# Rattus norvegicus Prpf19 (Pre-mRNA-processing factor 19) [Q9JMJ4]

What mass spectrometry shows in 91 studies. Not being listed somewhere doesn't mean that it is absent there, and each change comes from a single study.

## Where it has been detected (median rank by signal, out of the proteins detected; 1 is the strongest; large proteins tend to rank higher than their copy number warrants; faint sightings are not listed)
heart primordium [#260 of 7200 (1 study)]
thymus [#210 of 3800 (1 study)]
INS-1 832/13 cells [#220 of 3200 (1 study)]
astrocytes [#240 of 3700 (1 study)]
INS-1E cells [#320 of 6300 (2 studies, 310 to 330)]
primitive heart tube [#360 of 7100 (1 study)]
INS-1 cells [#310 of 5000 (1 study)]
R28 cells [#300 of 4200 (1 study)]
atrial cardiomyocytes [#330 of 4400 (1 study)]
ovary [#310 of 2400 (1 study)]
NR8383 cells [#440 of 3700 (2 studies, 320 to 560)]
oligodendrocyte precursor cells [#440 of 3400 (1 study)]
testis [#510 of 3000 (4 studies, 440 to 730)]
spleen [#490 of 2600 (1 study)]
bone marrow mesenchymal stromal cells [#820 of 7300 (1 study)]
cultured neuronal cells [#780 of 6300 (1 study)]
retina [#230 of 520 (2 studies, 140 to 320)]
lung [#770 of 5100 (3 studies, 680 to 1200)]
RCS cells [#630 of 3400 (1 study)]
C6 cells [#410 of 1300 (1 study)]
cerebellum molecular layer [#820 of 5100 (1 study)]
cortical neurons [#660 of 3300 (2 studies, 480 to 850)]
PC12 cells [#700 of 3600 (3 studies, 380 to 800)]
submandibular gland [#800 of 4700 (1 study)]
glomerulus [#1000 of 6200 (1 study)]
kidney tubules [#1000 of 5900 (1 study)]
heart ventricle [#630 of 2100 (1 study)]
cerebellar white matter [#970 of 4900 (1 study)]
spinal cord [#1100 of 6200 (3 studies, 810 to 3600)]
prostate [#890 of 3900 (1 study)]
NR8383 macrophages [#530 of 1300 (1 study)]
cardiomyocyte-neuron co-culture [#760 of 2500 (1 study)]
visual cortex [#680 of 1900 (1 study)]
medial amygdala [#1000 of 4500 (1 study)]
skin [#430 of 780 (1 study)]
colon [#690 of 1800 (1 study)]
lateral septum [#1000 of 3800 (1 study)]
kidney [#1100 of 4000 (6 studies, 950 to 1500)]
frontal cortex [#1400 of 5800 (2 studies, 1200 to 1600)]
liver [#1100 of 3300 (10 studies, middle half 980 to 1300)]
left atrium [#1400 of 5600 (1 study)]
hippocampus [#1300 of 4600 (8 studies, middle half 1100 to 1500)]
nucleus accumbens [#1500 of 5900 (2 studies, 1300 to 1600)]
neurointermediate lobe of pituitary [#1700 of 7400 (2 studies, 890 to 2400)]
right atrium [#1500 of 5700 (1 study)]
trigeminal ganglion [#1400 of 4800 (1 study)]
brain [#1200 of 3200 (7 studies, 670 to 2000)]
cardiomyocytes [#1200 of 3500 (4 studies, 580 to 1900)]
muscle [#790 of 1400 (1 study)]
right ventricle [#1500 of 5300 (1 study)]
primary hepatocytes [#990 of 2200 (1 study)]
skeletal muscle [#1100 of 2600 (2 studies, 840 to 1300)]
cochlea [#970 of 2000 (1 study)]
spermatids [#1500 of 4200 (1 study)]
left ventricle [#1700 of 5400 (1 study)]
ependymal cells [#790 of 1100 (1 study)]
Sertoli cells [#1600 of 4400 (1 study)]
spermatocytes [#1600 of 4300 (1 study)]
heart [#1700 of 4400 (7 studies, 980 to 2300)]
cardiac fibroblasts [#1400 of 2800 (1 study)]
heart left ventricle [#1600 of 3300 (4 studies, 1300 to 1800)]
neocortex [#1600 of 3300 (1 study)]
medial prefrontal cortex [#2900 of 4500 (1 study)]

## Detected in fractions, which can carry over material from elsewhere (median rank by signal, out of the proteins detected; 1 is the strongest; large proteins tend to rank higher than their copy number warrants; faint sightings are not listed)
forebrain, nucleus [#26 of 850 (1 study)]
INS-1E cells, nucleus [#160 of 9300 (1 study)]
INS-1E cells, membranes [#210 of 9300 (1 study)]
INS-1E cells, cytoplasm [#310 of 6800 (1 study)]
spermatids, manchette [#200 of 1700 (1 study)]
cultured neuronal cells, culture medium [#380 of 2900 (1 study)]
PC12 cells, culture medium [#330 of 1900 (1 study)]
liver, microsomes [#1300 of 5400 (1 study)]
L6 myoblasts, membranes [#1500 of 6200 (1 study)]

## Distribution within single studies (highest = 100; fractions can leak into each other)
testis 100, spleen 75, lung 52, brain 39, down to heart 30
testis 100, lung 50, kidney 43, skeletal muscle 42
testis 100, brain 64, kidney 51, liver 48
fractions of INS-1E cells: nucleus 100, membranes 49, cytoplasm 43, whole 32

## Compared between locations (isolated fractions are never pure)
Rattus norvegicus; cardiac fibroblasts vs cardiomyocytes: 1.9× lower (n=3)
femoral bone tissue of rats; defect callus with scaffold vs contralateral bone, diabetic rats, 21 days: 1.4× lower (n=4)
Rattus norvegicus INS-1E cells; nucleus vs total lysate: 3× higher (n=3)
Rattus norvegicus; testis vs liver, both fresh frozen: 3× higher (n=4)
Rattus norvegicus; testis vs kidney: 2.3× higher (n=4)
Rattus norvegicus; testis vs liver: 2.2× higher (n=3)